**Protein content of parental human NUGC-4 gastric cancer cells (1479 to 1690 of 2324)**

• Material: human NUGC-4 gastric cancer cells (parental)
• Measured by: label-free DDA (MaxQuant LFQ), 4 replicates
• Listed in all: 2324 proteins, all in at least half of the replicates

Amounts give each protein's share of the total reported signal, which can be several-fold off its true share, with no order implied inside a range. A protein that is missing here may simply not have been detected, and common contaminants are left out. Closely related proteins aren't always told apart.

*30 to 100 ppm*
• ATP-binding cassette sub-family B member 10, mitochondrial (ABCB10) [Q9NRK6]
• 3-ketoacyl-CoA thiolase, mitochondrial (ACAA2) [P42765]
• Acyl-coenzyme A thioesterase 8 (ACOT8) [O14734]
• Low molecular weight phosphotyrosine protein phosphatase (ACP1) [P24666]
• Acetyl-coenzyme A synthetase 2-like, mitochondrial (ACSS1) [Q9NUB1]
• Disintegrin and metalloproteinase domain-containing protein 9 (ADAM9) [Q13443]
• ADP-dependent glucokinase (ADPGK) [Q9BRR6]
• Type-1 angiotensin II receptor-associated protein (AGTRAP) [Q6RW13]
• Aminoacyl tRNA synthase complex-interacting multifunctional protein 2 (AIMP2) [Q13155]
• Aldo-keto reductase family 7 member A3 (AKR7A3) [O95154]
• Delta-1-pyrroline-5-carboxylate dehydrogenase, mitochondrial (ALDH4A1) [P30038]
• GDP-Man:Man(3)GlcNAc(2)-PP-Dol alpha-1,2-mannosyltransferase (ALG11) [Q2TAA5]
• Dol-P-Man:Man(5)GlcNAc(2)-PP-Dol alpha-1,3-mannosyltransferase (ALG3) [Q92685]
• THO complex subunit 4 (ALYREF) [Q86V81]
• Anoctamin-6 (ANO6) [Q4KMQ2]
• AP-1 complex subunit mu-1 (AP1M1) [Q9BXS5]
• AP-3 complex subunit delta-1 (AP3D1) [O14617]
• Apolipoprotein L2 (APOL2) [Q9BQE5]
• ADP-ribosylation factor 5 (ARF5) [P84085]
• Rho GTPase-activating protein 18 (ARHGAP18) [Q8N392]
• Rho GTPase-activating protein 4 (ARHGAP4) [P98171]
• Armadillo repeat-containing X-linked protein 3 (ARMCX3) [Q9UH62]
• Polyamine-transporting ATPase 13A3 (ATP13A3) [Q9H7F0]
• Beta-1,4-galactosyltransferase 1 (B4GALT1) [P15291]
• BET1 homolog (BET1) [O15155]
• BET1-like protein (BET1L) [Q9NYM9]
• BH3-interacting domain death agonist (BID) [P55957]
• eIF5-mimic protein 2 (BZW1) [Q7L1Q6]
• Calpain-2 catalytic subunit (CAPN2) [P17655]
• Coiled-coil domain-containing protein 22 (CCDC22) [O60826]
• MICOS complex subunit MIC25 (CHCHD6) [Q9BRQ6]
• Charged multivesicular body protein 2a (CHMP2A) [O43633]
• ATP-dependent Clp protease proteolytic subunit, mitochondrial (CLPP) [Q16740]
• Clathrin light chain A (CLTA) [P09496]
• Clusterin (CLU) [P10909]
• Coatomer subunit epsilon (COPE) [O14579]
• Oxygen-dependent coproporphyrinogen-III oxidase, mitochondrial (CPOX) [P36551]
• Cold shock domain-containing protein E1 (CSDE1) [O75534]
• Cystatin-C (CST3) [P01034]
• Catenin alpha-2 (CTNNA2) [P26232]
• Dephospho-CoA kinase domain-containing protein (DCAKD) [Q8WVC6]
• ATP-dependent RNA helicase DDX19A (DDX19A) [Q9NUU7]
• Density-regulated protein (DENR) [O43583]
• ATP-dependent RNA helicase DHX30 (DHX30) [Q7L2E3]
• Dihydrolipoyllysine-residue acetyltransferase component of pyruvate dehydrogenase complex, mitochondrial (DLAT) [P10515]
• Desmoglein-2 (DSG2) [Q14126]
• Dual specificity protein phosphatase 3 (DUSP3) [P51452]
• Eukaryotic translation elongation factor 1 epsilon-1 (EEF1E1) [O43324]
• Epithelial cell adhesion molecule (EPCAM) [P16422]
• GTPase Era, mitochondrial (ERAL1) [O75616]
• Endoplasmic reticulum aminopeptidase 1 (ERAP1) [Q9NZ08]
• Endoplasmic reticulum-Golgi intermediate compartment protein 3 (ERGIC3) [Q9Y282]
• Envoplakin (EVPL) [Q92817]
• Protein FAM3D (FAM3D) [Q96BQ1]
• Protein FAM98A (FAM98A) [Q8NCA5]
• FAD-dependent oxidoreductase domain-containing protein 1 (FOXRED1) [Q96CU9]
• Alpha-(1,6)-fucosyltransferase (FUT8) [Q9BYC5]
• Inactive glutathione hydrolase 2 (GGT2P/GGT3P/GGT1) [P36268]
• PDZ domain-containing protein GIPC1 (GIPC1) [O14908]
• Beta-galactosidase (GLB1) [P16278]
• Guanine nucleotide-binding protein G(I)/G(S)/G(O) subunit gamma-12 (GNG12) [Q9UBI6]
• N-acetylglucosamine-6-sulfatase (GNS) [P15586]
• Golgin subfamily A member 4 (GOLGA4) [Q13439]
• Golgi phosphoprotein 3 (GOLPH3) [Q9H4A6]
• G-rich sequence factor 1 (GRSF1) [Q12849]
• Glutathione S-transferase omega-1 (GSTO1) [P78417]
• HLA class I histocompatibility antigen, B alpha chain (HLA-B) [P01889]
• Hydroxymethylglutaryl-CoA lyase, mitochondrial (HMGCL) [P35914]
• Hypoxanthine-guanine phosphoribosyltransferase (HPRT1) [P00492]
• 3-keto-steroid reductase/17-beta-hydroxysteroid dehydrogenase 7 (HSD17B7) [P56937]
• Insulin-like growth factor 2 mRNA-binding protein 2 (IGF2BP2) [Q9Y6M1]
• Importin-4 (IPO4) [Q8TEX9]
• Isochorismatase domain-containing protein 2 (ISOC2) [Q96AB3]
• Integrin alpha-2 (ITGA2) [P17301]
• Integrin alpha-3 (ITGA3) [P26006]
• Inosine triphosphate pyrophosphatase (ITPA) [Q9BY32]
• 3-ketodihydrosphingosine reductase (KDSR) [Q06136]
• Uncharacterized protein KIAA2013 (KIAA2013) [Q8IYS2]
• Kinesin light chain 2 (KLC2) [Q9H0B6]
• Importin subunit alpha-4 (KPNA3) [O00505]
• Importin subunit alpha-3 (KPNA4) [O00629]
• Lipid droplet-associated hydrolase (LDAH) [Q9H6V9]
• Low-density lipoprotein receptor (LDLR) [P01130]
• Leucine-rich repeat-containing G-protein coupled receptor 4 (LGR4) [Q9BXB1]
• VIP36-like protein (LMAN2L) [Q9H0V9]
• Lamin-B2 (LMNB2) [Q03252]
• Lysophosphatidylcholine acyltransferase 1 (LPCAT1) [Q8NF37]
• Lipoma-preferred partner (LPP) [Q93052]
• Lipopolysaccharide-responsive and beige-like anchor protein (LRBA) [P50851]
• Protein LSM12 (LSM12) [Q3MHD2]
• Dual specificity mitogen-activated protein kinase kinase 2 (MAP2K2) [P36507]
• Mitogen-activated protein kinase 1 (MAPK1) [P28482]
• E3 ubiquitin-protein ligase MARCHF5 (MARCHF5) [Q9NX47]
• Methionine--tRNA ligase, cytoplasmic (MARS1) [P56192]
• Methionine aminopeptidase 2 (METAP2) [P50579]
• Mitofusin-2 (MFN2) [O95140]
• Alpha-1,3-mannosyl-glycoprotein 2-beta-N-acetylglucosaminyltransferase (MGAT1) [P26572]
• Alpha-1,6-mannosyl-glycoprotein 2-beta-N-acetylglucosaminyltransferase (MGAT2) [Q10469]
• Large ribosomal subunit protein bL17m (MRPL17) [Q9NRX2]
• Large ribosomal subunit protein bL21m (MRPL21) [Q7Z2W9]
• Large ribosomal subunit protein uL23m (MRPL23) [Q16540]
• Large ribosomal subunit protein bL28m (MRPL28) [Q13084]
• Large ribosomal subunit protein uL4m (MRPL4) [Q9BYD3]
• Large ribosomal subunit protein mL48 (MRPL48) [Q96GC5]
• Large ribosomal subunit protein mL55 (MRPL55) [Q7Z7F7]
• Small ribosomal subunit protein uS11m (MRPS11) [P82912]
• Large ribosomal subunit protein mL65 (MRPS30) [Q9NP92]
• NADH-ubiquinone oxidoreductase chain 1 (MT-ND1) [P03886]
• Monofunctional C1-tetrahydrofolate synthase, mitochondrial (MTHFD1L) [Q6UB35]
• Unconventional myosin-Ie (MYO1E) [Q12965]
• Myogenesis-regulating glycosidase (MYORG) [Q6NSJ0]
• N-alpha-acetyltransferase 50 (NAA50) [Q9GZZ1]
• Gamma-soluble NSF attachment protein (NAPG) [Q99747]
• Asparaginyl-tRNA synthetase (NARS2) [Q96I59]
• NAD(P)H-hydrate epimerase (NAXE) [Q8NCW5]
• Nck-associated protein 1 (NCKAP1) [Q9Y2A7]
• Complex I intermediate-associated protein 30, mitochondrial (NDUFAF1) [Q9Y375]
• NADH dehydrogenase [ubiquinone] 1 alpha subcomplex assembly factor 4 (NDUFAF4) [Q9P032]
• Protein arginine methyltransferase NDUFAF7, mitochondrial (NDUFAF7) [Q7L592]
• Nectin-2 (NECTIN2) [Q92692]
• Cysteine desulfurase (NFS1) [Q9Y697]
• NHS-like protein 3 (NHSL3) [Q9P206]
• Non-POU domain-containing octamer-binding protein (NONO) [Q15233]
• Nucleolar protein 58 (NOP58) [Q9Y2X3]
• Nostrin (NOSTRIN) [Q8IVI9]
• Cancer-related nucleoside-triphosphatase (NTPCR) [Q9BSD7]
• Nucleobindin-1 (NUCB1) [Q02818]
• Obg-like ATPase 1 (OLA1) [Q9NTK5]
• Protein kinase C and casein kinase substrate in neurons protein 2 (PACSIN2) [Q9UNF0]
• Palladin (PALLD) [Q8WX93]
• Pyruvate dehydrogenase E1 component subunit beta, mitochondrial (PDHB) [P11177]
• Protein disulfide-isomerase A5 (PDIA5) [Q14554]
• PDZ and LIM domain protein 1 (PDLIM1) [O00151]
• PDZ and LIM domain protein 7 (PDLIM7) [Q9NR12]
• PDZK1-interacting protein 1 (PDZK1IP1) [Q13113]
• Peroxisomal membrane protein PEX14 (PEX14) [O75381]
• Prefoldin subunit 6 (PFDN6) [O15212]
• ATP-dependent 6-phosphofructokinase, platelet type (PFKP) [Q01813]
• Phosphoglycerate mutase 1 (PGAM1) [P18669]
• 6-phosphogluconolactonase (PGLS) [O95336]
• Plakophilin-2 (PKP2) [Q99959]
• Phosphomannomutase 2 (PMM2) [O15305]
• Peptidyl-prolyl cis-trans isomerase C (PPIC) [P45877]
• Palmitoyl-protein thioesterase 1 (PPT1) [P50897]
• Polyglutamine-binding protein 1 (PQBP1) [O60828]
• Ribose-phosphate pyrophosphokinase 2 (PRPS2) [P11908]
• Proteasome subunit alpha type-4 (PSMA4) [P25789]
• Proteasome subunit beta type-6 (PSMB6) [P28072]
• 26S proteasome regulatory subunit 7 (PSMC2) [P35998]
• 26S proteasome regulatory subunit 6A (PSMC3) [P17980]
• 26S proteasome non-ATPase regulatory subunit 13 (PSMD13) [Q9UNM6]
• 26S proteasome non-ATPase regulatory subunit 4 (PSMD4) [P55036]
• Tyrosine-protein phosphatase non-receptor type 11 (PTPN11) [Q06124]
• Receptor-type tyrosine-protein phosphatase kappa (PTPRK) [Q15262]
• Ras-related protein Rab-13 (RAB13) [P51153]
• Ras-related protein Rab-9A (RAB9A) [P51151]
• Prenylated Rab acceptor protein 1 (RABAC1) [Q9UI14]
• mRNA export factor RAE1 (RAE1) [P78406]
• Ran-specific GTPase-activating protein (RANBP1) [P43487]
• Ras-related protein Rap-2b (RAP2B) [P61225]
• Receptor expression-enhancing protein 4 (REEP4) [Q9H6H4]
• Ribosomal protein S6 kinase alpha-1 (RPS6KA1) [Q15418]
• NAD(P)H oxidoreductase RTN4IP1, mitochondrial (RTN4IP1) [Q8WWV3]
• Small COPII coat GTPase SAR1B (SAR1B) [Q9Y6B6]
• Scavenger receptor class B member 1 (SCARB1) [Q8WTV0]
• N-terminal kinase-like protein (SCYL1) [Q96KG9]
• Succinate dehydrogenase cytochrome b560 subunit, mitochondrial (SDHC) [Q99643]
• SEC23-interacting protein (SEC23IP) [Q9Y6Y8]
• Nucleoporin SEH1 (SEH1L) [Q96EE3]
• Thioredoxin reductase-like selenoprotein T (SELENOT) [P62341]
• SH2 domain-containing protein 4A (SH2D4A) [Q9H788]
• Sialate O-acetylesterase (SIAE) [Q9HAT2]
• Single Ig IL-1-related receptor (SIGIRR) [Q6IA17]
• Solute carrier family 12 member 7 (SLC12A7) [Q9Y666]
• Monocarboxylate transporter 4 (SLC16A3) [O15427]
• Mitochondrial ornithine transporter 1 (SLC25A15) [Q9Y619]
• Solute carrier family 35 member E1 (SLC35E1) [Q96K37]
• Metal cation symporter ZIP14 (SLC39A14) [Q15043]
• Sodium/glucose cotransporter 1 (SLC5A1) [P13866]
• Small integral membrane protein 20 (SMIM20) [Q8N5G0]
• Synaptosomal-associated protein 23 (SNAP23) [O00161]
• Sorting nexin-17 (SNX17) [Q15036]
• Sterol O-acyltransferase 1 (SOAT1) [P35610]
• Kunitz-type protease inhibitor 2 (SPINT2) [O43291]
• Signal transducing adapter molecule 1 (STAM) [Q92783]
• Serine/threonine-protein kinase 24 (STK24) [Q9Y6E0]
• Stathmin (STMN1) [P16949]
• Syntaxin-6 (STX6) [O43752]
• Sulfotransferase 1A4 (SULT1A4/SULT1A3) [P0DMN0]
• Phosphatidate cytidylyltransferase, mitochondrial (TAMM41) [Q96BW9]
• TBC1 domain family member 15 (TBC1D15) [Q8TC07]
• Mitochondrial import inner membrane translocase subunit Tim21 (TIMM21) [Q9BVV7]
• Transmembrane 9 superfamily member 1 (TM9SF1) [O15321]
• Transmembrane protein 14C (TMEM14C) [Q9P0S9]
• Transmembrane protein 230 (TMEM230) [Q96A57]
• DGAT1/2-independent enzyme synthesizing storage lipids (TMEM68) [Q96MH6]
• Protein O-mannosyl-transferase TMTC3 (TMTC3) [Q6ZXV5]
• Three-prime repair exonuclease 1 (TREX1) [Q9NSU2]
• Tubulin--tyrosine ligase-like protein 12 (TTLL12) [Q14166]
• Titin (TTN) [Q8WZ42]
• Splicing factor U2AF 65 kDa subunit (U2AF2) [P26368]
• Ubiquitin-conjugating enzyme E2 D3 (UBE2D3/UBE2D2) [P61077]
• NEDD8-conjugating enzyme Ubc12 (UBE2M) [P61081]
• UTP--glucose-1-phosphate uridylyltransferase (UGP2) [Q16851]
• Utrophin (UTRN) [P46939]
• Vesicle-associated membrane protein 3 (VAMP3) [Q15836]
• Vesicle-associated membrane protein 7 (VAMP7) [P51809]
• Vitamin K epoxide reductase complex subunit 1-like protein 1 (VKORC1L1) [Q8N0U8]
• WD repeat domain phosphoinositide-interacting protein 3 (WDR45B) [Q5MNZ6]
• Y-box-binding protein 3 (YBX3) [P16989]
• Palmitoyltransferase ZDHHC5 (ZDHHC5) [Q9C0B5]
• Zyxin (ZYX) [Q15942]